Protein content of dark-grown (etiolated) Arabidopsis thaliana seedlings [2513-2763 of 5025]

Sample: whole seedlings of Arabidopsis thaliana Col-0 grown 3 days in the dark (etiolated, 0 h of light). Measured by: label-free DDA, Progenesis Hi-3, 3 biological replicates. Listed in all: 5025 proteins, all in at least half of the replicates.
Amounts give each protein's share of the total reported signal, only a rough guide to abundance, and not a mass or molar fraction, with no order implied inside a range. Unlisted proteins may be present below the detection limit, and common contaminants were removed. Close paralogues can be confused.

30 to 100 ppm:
5-formyltetrahydrofolate cyclo-ligase, mitochondrial (5FCL) [Q8L539]; Acetate/butyrate--CoA ligase AAE7, peroxisomal (AAE7) [Q8VZF1]; Indole-3-acetaldehyde oxidase (AAO1) [Q7G193]; ABC transporter C family member 1 (ABCC1) [Q9C8G9]; Iron-sulfur cluster assembly SufBD family protein ABCI8, chloroplastic (ABCI8/ABCI9) [Q9ZS97]; Alpha-galactosidase 2 (AGAL2) [Q8RX86]; Probable ADP-ribosylation factor GTPase-activating protein AGD14 (AGD14) [Q8RXE7]; Acetolactate synthase small subunit 2, chloroplastic (AHASS2) [Q9FFF4]; Histidine-containing phosphotransfer protein 3 (AHP3) [Q9SAZ5]; Protein AIG2 C (AIG2C) [Q9MBH1]; Subtilisin-like protease SBT5.3 (AIR3) [Q9ZSP5]; 187-kDa microtubule-associated protein AIR9 (AIR9) [F4IIU4]; Rac-like GTP-binding protein ARAC4 (ARAC4/ARAC5) [Q38919]; Arginase 1, mitochondrial (ARGAH1) [P46637]; Uncharacterized protein At1g02080 (At1g02080) [AT1G02080]; Uncharacterized protein At1g03900 (At1g03900) [Q681Q7]; Selenoprotein F (At1g05720) [AT1G05720]; Glucan endo-1,3-beta-glucosidase 1 (At1g11820) [O65399]; At1g13730 (At1g13730) [AT1G13730]; Bet v I/Major latex protein domain-containing protein (At1g14940) [AT1G14940]; AT1G19140.1.
Probable protein phosphatase 2C 9 (At1g22280) [Q9LME4]; F5O8.30 protein (At1g23750) [AT1G23750]; 2-oxoadipate dioxygenase/decarboxylase (At1g27030) [AT1G27030]; 50S ribosomal protein L34 (At1g29040) [AT1G29040]; YbaK/aminoacyl-tRNA synthetase-associated domain-containing protein (At1g44835) [AT1G44835]; (thale cress) hypothetical protein (At1g47820) [AT1G47820]; At1g48200 (At1g48200) [AT1G48200]; (thale cress) hypothetical protein (At1g49740) [AT1G49740]; AT1G49975 protein (At1g49975) [AT1G49975]; Trafficking protein particle complex subunit (At1g51160) [AT1G51160]; Small ribosomal subunit protein mS78 (rPPR3a) (At1g55890) [Q9LG23]; Nucleolar protein 56 (At1g56110) [AT1G56110]; Probable aldo-keto reductase 5 (At1g60730) [Q9ASZ9]; Disease resistance protein (TIR class) (At1g61100) [AT1G61100]; At1g61690 (At1g61690) [AT1G61690]; At1g64330 (At1g64330) [AT1G64330]; Endoglucanase 6 (At1g64390) [Q42059]; Probable fructokinase-6, chloroplastic (At1g66430) [Q9C524]; AT1G72880 protein (At1g72880) [AT1G72880]; Eukaryotic translation initiation factor 2A (At1g73180) [AT1G73180]; AT2G01190 protein (At2g01190) [AT2G01190].
Zinc finger CCCH domain-containing protein 17 (At2g02160) [Q9ZUM0]; Expressed protein (At2g03510) [AT2G03510]; AT2G04039.1; Expressed protein (At2g24290) [AT2G24290]; ER membrane protein complex subunit-like protein (DUF2012) (At2g25310) [AT2G25310]; Polyketide cyclase/dehydrase and lipid transport superfamily protein (At2g25770) [AT2G25770]; Vacuolar-processing enzyme alpha-isozyme (At2g25940) [P49047]; Uncharacterized protein At2g26210 (At2g26210) [AT2G26210]; peptidylprolyl isomerase (At2g30695) [AT2G30695]; Probable methyltransferase PMT25 (At2g34300) [Q0WT31]; Uncharacterized protein At2g35820 (At2g35820) [AT2G35820]; Expressed protein (At2g36410) [AT2G36410]; Radical SAM superfamily protein (At2g39670) [AT2G39670]; Uncharacterized protein (At2g42310) [AT2G42310]; Histone deacetylase complex subunit SAP18 (At2g45640) [O64644]; Histidine--tRNA ligase, cytoplasmic (At3g02760) [F4IYF8]; Putative 4-hydroxy-4-methyl-2-oxoglutarate aldolase 1 (At3g02770) [Q9M8R9]; Low-density receptor-like protein (At3g02900) [AT3G02900]; AT3G05000.1; Signal peptidase complex subunit 3A (At3g05230) [Q9MA96]; Fes1A (At3g09350) [AT3G09350].
At3g16760 (At3g16760) [AT3G16760]; DUF7081 domain-containing protein (At3g22520) [AT3G22520]; AT3G22950.1; AT3G24200.1; Uncharacterized protein At3g29185 (At3g29185) [AT3G29185]; AT3G49800.1; Uncharacterized protein At4g03200 (At4g03200) [AT4G03200]; Uncharacterized protein AT4g11790 (At4g11790) [AT4G11790]; Uncharacterized protein (At4g16180) [AT4G16180]; Alpha/beta-Hydrolases superfamily protein (At4g17470) [AT4G17470]; NAD(P)-binding Rossmann-fold superfamily protein (At4g18810) [AT4G18810]; (thale cress) hypothetical protein (At4g27450) [AT4G27450]; AT4G30480.2; Probable NAD(P)H dehydrogenase (quinone) FQR1-like 2 (At4g36750) [O23207]; Tetratricopeptide SHNi-TPR domain-containing protein (At4g37210) [AT4G37210]; Acetamidase/Formamidase family protein (At4g37550) [AT4G37550]; AT4G38350.1; AT4G39040.1; Uncharacterized protein At5g01010 (At5g01010) [AT5G01010]; (thale cress) hypothetical protein (At5g09960) [AT5G09960]; Uncharacterized protein At5g14720 (At5g14720) [AT5G14720].
NAD(P)-binding Rossmann-fold superfamily protein (At5g15910) [AT5G15910]; Putative 4-hydroxy-4-methyl-2-oxoglutarate aldolase 2 (At5g16450) [Q9FFE0]; Anamorsin homolog (At5g18400) [Q8L7Z3]; L-ascorbate oxidase (At5g21105) [AT5G21105]; Mevalonate kinase (At5g27450) [P46086]; Uncharacterized protein At5g38660 (At5g38660) [AT5G38660]; AT5G42090.1; Uncharacterized protein (At5g42765) [AT5G42765]; Probable disease resistance protein At5g45510 (At5g45510) [Q8VZC7]; AT5G46950.1; Trafficking protein particle complex subunit (At5g54750) [AT5G54750]; GDSL esterase/lipase At5g55050 (At5g55050) [Q9FIA1]; AT5G57460 protein (At5g57460) [AT5G57460]; NAD-dependent epimerase/dehydratase domain-containing protein (At5g58490) [AT5G58490]; Probable methyltransferase PMT26 (At5g64030) [Q8L7V3]; Transmembrane protein (At5g65250) [AT5G65250]; Splicing factor SF3a60 homolog (ATO) [Q9FG01]; Branched-chain-amino-acid aminotransferase 5, chloroplastic (BCAT5) [Q9FYA6]; Beta-adaptin-like protein C (BETAC-AD) [O81742]; Brefeldin A-inhibited guanine nucleotide-exchange protein 3 (BIG3) [Q9LPC5]; Protein BOLA2 (BOLA2) [Q9FIC3].
Vacuolar-sorting protein BRO1 (BRO1) [F4HXZ1]; bZIP transcription factor 18 (BZIP18) [O22873]; Serine/threonine-protein kinase 52 (CBC2) [Q9FGB1]; Probable pectin methylesterase CGR3 (CGR3) [Q0WPN7]; Probable chalcone--flavanone isomerase 3 (CHI3) [Q8VZW3]; Magnesium protoporphyrin IX methyltransferase, chloroplastic (CHLM) [Q9SW18]; Polyadenylate-binding protein-interacting protein 3 (CID3) [Q8L793]; COBRA-like protein 7 (COBL7) [Q8GZ17]; Ubiquinone biosynthesis O-methyltransferase, mitochondrial (COQ3) [O49354]; Calvin cycle protein CP12-2, chloroplastic (CP12-2) [Q9LZP9]; Calcium-dependent protein kinase 11 (CPK11/CPK4) [Q39016]; COP9 signalosome complex subunit 1 (CSN1) [P45432]; COP9 signalosome complex subunit 4 (CSN4) [Q8L5U0]; Protein CURVATURE THYLAKOID 1B, chloroplastic (CURT1B) [Q8LCA1]; Cytochrome P450 83B1 (CYP83B1) [O65782]; DEK domain-containing chromatin-associated protein 2 (DEK2) [Q84JB7]; Protein DUF642 L-GALACTONO-1,4-LACTONE-RESPONSIVE GENE 1 (DGR1) [Q9SSB7]; Phospho-2-dehydro-3-deoxyheptonate aldolase 2, chloroplastic (DHS2) [Q00218]; Dirigent protein 13 (DIR13) [Q9T017]; Dynamin-2B (DRP2B) [Q9LQ55]; Vacuolar-processing enzyme delta-isozyme (dVPE) [Q9LJX8].
YTH domain-containing protein ECT3 (ECT3) [F4K1Z0]; Probable zinc metalloprotease EGY2, chloroplastic (EGY2) [Q9FFK3]; Eukaryotic initiation factor 4A-III homolog (EIF4A3) [Q94A52]; Eukaryotic translation initiation factor 4E-1 (EIF4E1) [O23252]; Eukaryotic peptide chain release factor subunit 1-3 (ERF1-3) [P35614]; Fumarylacetoacetase (FAH) [Q8RW90]; Oleoyl-acyl carrier protein thioesterase 1, chloroplastic (FATA) [Q42561]; Signal recognition particle subunit SRP54, chloroplastic (FFC) [P37107]; Fimbrin-5 (FIM5/FIM1/FIM2) [Q9FKI0]; FKBP12-interacting protein of 37 kDa (FIP37) [Q9ZSZ8]; 6-phosphofructo-2-kinase/fructose-2,6-bisphosphatase (FKFBP) [Q9MB58]; Fructokinase-like 2, chloroplastic (FLN2) [F4I0K2]; Probable dihydroneopterin aldolase 3 (FOLB3) [Q6GKX5]; Superoxide dismutase [Fe] 3, chloroplastic (FSD3) [Q9FMX0]; Glucose-6-phosphate 1-dehydrogenase 1, chloroplastic (G6PD1) [Q43727]; Glutamyl-tRNA(Gln) amidotransferase subunit B, chloroplastic/mitochondrial (GATB) [Q9FV81]; GLABROUS1 enhancer-binding protein-like (GEBPL) [Q9SB42]; Gamma-glutamyl hydrolase 1 (GGH1) [Q9SYL6]; Heterodimeric geranylgeranyl pyrophosphate synthase large subunit 1, chloroplastic (GGPPS1/At3g14510/At3g32040) [P34802]; Glucuronokinase 1 (GLCAK1/GLCAK2) [Q93ZC9]; Glutamyl-tRNA reductase-binding protein, chloroplastic (GLUTRBP) [Q9LU39].
Glycerol-3-phosphate 2-O-acyltransferase 4 (GPAT4) [Q9LMM0]; Glutathione synthetase, chloroplastic (GSH2) [P46416]; Protein HIGH CHLOROPHYLL FLUORESCENCE PHENOTYPE 244, chloroplastic (HCF244) [O65502]; Receptor-like protein kinase HERK 1 (HERK1/At5g59700/At4g39110/…) [Q9LX66]; ERAD-associated E3 ubiquitin-protein ligase component HRD3A (HRD3A/HRD3B) [Q9LM25]; Heat shock 70 kDa protein 8 (HSP70-8) [Q9SKY8]; Shikimate O-hydroxycinnamoyltransferase (HST) [Q9FI78]; Protein Iojap, chloroplastic (IJ) [Q9LDY9]; Protein IQ-DOMAIN 2 (IQD2) [Q93ZH7]; Protein IQ-DOMAIN 31 (IQD31) [Q8L4D8]; 2-C-methyl-D-erythritol 4-phosphate cytidylyltransferase, chloroplastic (ISPD) [P69834]; Jasmonoyl--L-amino acid synthetase JAR1 (JAR1) [Q9SKE2]; 3-oxoacyl-[acyl-carrier-protein] synthase II, chloroplastic (KAS2) [Q9C9P4]; 2-dehydro-3-deoxyphosphooctonate aldolase 1 (KDSA1) [Q9AV97]; Long chain acyl-CoA synthetase 2 (LACS2) [Q9XIA9]; Protein HOMOLOG OF MAMMALIAN LYST-INTERACTING PROTEIN 5 (LIP5) [Q9SZ15]; Non-specific lipid transfer protein GPI-anchored 6 (LTPG6) [F4I082]; Protein transport protein SEC16A homolog (MAG5) [Q9FGK9]; Monodehydroascorbate reductase 3 (MDAR3) [Q9SR59]; Membrane protein of ER body 1 (MEB1) [Q8W4P8]; Monolignol oxidoreductase AtBBE-like 15 (MEE23) [O64743].
Protein MOS2 (MOS2) [Q9C801]; MA3 DOMAIN-CONTAINING TRANSLATION REGULATORY FACTOR 1 (MRF1) [Q94BR1]; Peptide methionine sulfoxide reductase A1 (MSRA1) [Q9FKF7]; Peptide methionine sulfoxide reductase B1, chloroplastic (MSRB1) [Q9C8M2]; Monosaccharide-sensing protein 1 (MSSP1) [Q96290]; Diphosphomevalonate decarboxylase MVD2, peroxisomal (MVD2) [F4JCU3]; Cytosolic Fe-S cluster assembly factor NBP35 (NBP35) [Q8H1Q2]; External alternative NAD(P)H-ubiquinone oxidoreductase B2, mitochondrial (NDB2/NDB4/NDB3) [Q94BV7]; NifU-like protein 1, chloroplastic (NIFU1) [Q93W77]; NifU-like protein 2, chloroplastic (NIFU2) [Q93W20]; NifU-like protein 4, mitochondrial (NIFU4) [Q9LIG6]; Probable nucleolar protein 5-1 (NOP5-1) [O04658]; NADPH-dependent thioredoxin reductase 3 (NTRC) [O22229]; Nudix hydrolase 16, mitochondrial (NUDT16) [Q9LHK1]; Protein IN CHLOROPLAST ATPASE BIOGENESIS, chloroplastic (PAB) [Q94JY0]; Probable plastid-lipid-associated protein 13, chloroplastic (PAP13) [Q8S9M1]; Probable protein S-acyltransferase 7 (PAT07) [Q0WQK2]; Phospholipid:diacylglycerol acyltransferase 1 (PDAT1) [Q9FNA9]; Pterin-4-alpha-carbinolamine dehydratase 2, mitochondrial (PDL2) [Q6QJ72]; 15-cis-phytoene desaturase, chloroplastic/chromoplastic (PDS) [Q07356]; Peroxidase 47 (PER47) [Q9SZB9].
Aquaporin PIP1-1 (PIP1-1) [P61837]; Phosphoinositide phospholipase C 2 (PLC2/PLC7) [Q39033]; Phenolic glucoside malonyltransferase 1 (PMAT1) [Q940Z5]; Probable pectinesterase/pectinesterase inhibitor 17 (PME17) [O22149]; Probable pectinesterase/pectinesterase inhibitor 44 (PME44) [Q9SMY7]; Probable pectinesterase/pectinesterase inhibitor 51 (PME51) [Q9LXD9]; PsbP domain-containing protein 4, chloroplastic (PPD4) [O49292]; Protein arginine N-methyltransferase PRMT10 (PRMT10) [Q9MAT5]; Pre-mRNA-processing factor 19 homolog 1 (PRP19A) [Q94BR4]; Pre-mRNA-processing factor 39-1 (PRP39-1) [Q93ZR3]; Photosystem I assembly factor PSA3, chloroplastic (PSA3) [Q9M3C6]; Photosystem II protein D1 (psbA) [P83755]; Protein disulfide isomerase pTAC5, chloroplastic (PTAC5) [A1A6M1]; PTI1-like tyrosine-protein kinase 3 (PTI13) [B9DFG5]; Insulin-degrading enzyme-like 1, peroxisomal (PXM16/At3g57470) [O22941]; Aspartate carbamoyltransferase, chloroplastic (PYRB) [P49077]; Ras-related protein RABA1f (RABA1F) [Q9FJH0]; Ras-related protein RABE1a (RABE1A) [O24466]; Ras-related protein RABF2a (RABF2A) [P31582]; Polyadenylate-binding protein RBP47C' (RBP47C') [Q9SX80]; Ribokinase (RBSK) [A1A6H3].
RNA-binding KH domain-containing protein RCF3 (RCF3) [Q8W4B1]; Cytoplasmic 60S subunit biogenesis factor REI1 homolog 1 (REIL1) [Q8H1G5]; Geranylgeranyl transferase type-2 subunit beta 1 (RGTB1/RGTB2) [Q84J75]; RGS1-HXK1-interacting protein 1 (RHIP1) [Q84K90]; RPM1-interacting protein 4 (RIN4) [Q8GYN5]; Large ribosomal subunit protein uL13w (RPL13AD) [Q9FKC0]; 26S proteasome non-ATPase regulatory subunit 3 homolog B (RPN3B) [Q9LQR8]; Small ribosomal subunit protein uS3c (rps3) [P56798]; Arabinosyltransferase RRA3 (RRA3) [Q9LN62]; Serine/arginine-rich splicing factor RSZ22A (RSZ22A/RSZ22/RSZ21) [Q9SJA6]; Reticulon-like protein B2 (RTNLB2) [Q9SUT9]; Glycine-rich RNA-binding protein RZ1A (RZ1A) [Q9LIN3]; Phosphoinositide phosphatase SAC7 (SAC7) [Q9C5G5]; Serine carboxypeptidase-like 42 (SCPL42) [Q9FH05]; Serrate RNA effector molecule (SE) [Q9ZVD0]; Protein transport protein SEC23 E (SEC23E) [Q9LUG1]; Small nuclear ribonucleoprotein SmD3b (SMD3B/At1g20600) [Q9LM92]; Cytosolic sulfotransferase 8 (SOT8) [Q9FX56]; Sulfite oxidase (SOX) [Q9S850]; Probable sucrose-phosphatase 2 (SPP2) [Q9SJ66]; Signal recognition particle subunit SRP54 3 (SRP-54C/SRP-54B/SRP-54A) [P49967].
Starch synthase 1, chloroplastic/amyloplastic (SS1) [Q9FNF2]; Starch synthase 2, chloroplastic/amyloplastic (SS2) [Q9MAC8]; Protein STRICTOSIDINE SYNTHASE-LIKE 3 (SSL3) [Q8VWF6]; Protein STABILIZED1 (STA1) [Q9ZT71]; Chromatin structure-remodeling complex protein SYD (SYD) [F4IHS2]; Syntaxin-122 (SYP122) [Q9SVC2]; Syntaxin-61 (SYP61) [Q946Y7]; Protein TIC 56, chloroplastic (TIC56) [Q7Y1W1]; Mitochondrial import receptor subunit TOM20-4 (TOM20-4) [P82805]; Ubiquitin C-terminal hydrolase 13 (UBP13) [Q84WU2]; UDP-glycosyltransferase 74B1 (UGT74B1) [O48676]; UDP-glycosyltransferase 76C5 (UGT76C5) [Q9FI97]; Probable UMP-CMP kinase 2 (UMK2) [Q6NMK6]; UDP-glucuronic acid decarboxylase 1 (UXS1) [Q8VZC0]; UDP-glucuronic acid decarboxylase 4 (UXS4) [Q8S8T4]; V-type proton ATPase subunit a2 (VHA-a2) [Q9SJT7]; WD repeat-containing protein VIP3 (VIP3) [Q9SZQ5]; Vacuolar protein sorting-associated protein 29 (VPS29) [Q9STT2]; Inositol-phosphate phosphatase (VTC4) [Q9M8S8]; Single-stranded DNA-binding protein WHY1, chloroplastic (WHY1) [Q9M9S3].